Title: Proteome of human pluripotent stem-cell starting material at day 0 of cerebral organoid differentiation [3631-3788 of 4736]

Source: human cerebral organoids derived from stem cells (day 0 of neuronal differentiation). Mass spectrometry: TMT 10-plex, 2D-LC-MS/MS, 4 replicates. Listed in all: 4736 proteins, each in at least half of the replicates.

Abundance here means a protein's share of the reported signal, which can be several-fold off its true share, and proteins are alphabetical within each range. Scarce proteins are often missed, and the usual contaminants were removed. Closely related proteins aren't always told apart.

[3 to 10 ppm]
- AAGAB
- AAK1
- ABCB6
- ACAD11
- ACSS2
- ADGRL2
- AFG2B
- AP1S2
- APLP2
- ARHGEF40
- ASPSCR1
- ATF2/ATF7
- ATP6V0A2
- ATP6V1F
- BCAP29
- BPGM
- BRI3BP/ARHGEF17
- BRWD3
- BTAF1
- C11orf68
- CALB1
- CAMSAP2
- CBFB
- CC2D1A
- CDH1
- CDK6
- CHCHD2/CHCHD2P9
- CHD1
- CHD1L
- CHMP1B
- CHMP2B
- CIAO1
- CLCC1
- CLCN3
- CNNM3
- CNOT3
- COLEC12
- COMMD1
- COPS7A
- CRISPLD1
- CYRIA
- CYTH2/CYTH3/CYTH1
- DCTN6
- DHODH
- DHRS13
- DHX38
- DNAJB12
- ECSIT
- EPHA4
- ERGIC3
- EVL
- FAM20B
- FASTKD2
- FECH
- FHIP2A
- FKBP1A
- FUNDC2
- GALNS
- GET4
- GFOD2
- GGCX
- GOSR1
- GPKOW
- GRAMD4
- H1-4
- HOOK2
- HSD17B7
- HSPG2
- ICMT
- IFT25
- IFT81
- IKBIP
- IKBKG
- ISY1
- ITCH
- ITGA7
- KIAA0513
- KIFAP3
- MARK2
- MCM3AP
- MEAK7
- MED1
- MGRN1
- MIA2
- MRPS25
- MRPS5
- NECTIN2
- NELFE
- NRP2
- NUDCD3
- P3H3
- PARVA
- PEX1
- PFKFB2
- PHLDB1
- PIK3C3
- PIN4
- PLXNB1
- PODXL2
- POLR1B
- POMGNT2
- PPFIA2
- PPFIA3
- PRCC
- PRRC1
- PTBP3
- PTGR3
- PWP1
- RAB3B
- RABGEF1
- RABGGTA
- RAMACL/RAMAC
- RANBP9
- RASAL2
- REEP6
- RNGTT
- SAP130
- SBF2
- SCAMP4
- SFXN4
- SIRT5
- SLC17A5
- SLC7A1
- SMARCAD1
- SMG8
- SMG9
- SNCG
- SORCS2
- SPG21
- SPNS1
- SRR
- SSBP3/SSBP2/SSBP4
- STK11IP
- SUV39H1
- TAF6
- TAOK2
- TARBP2
- TIMM10B
- TMED8
- TMEM14C
- TMEM63B
- TPPP3
- TRAPPC8
- TRMT6
- TSC2
- TSC22D1
- UBAC2
- UFD1
- UVRAG
- VEZT
- VIRMA
- VWA5A
- WASF3
- WDR70
- WFS1
- WIPI2
- YIF1A
- ZC3H7A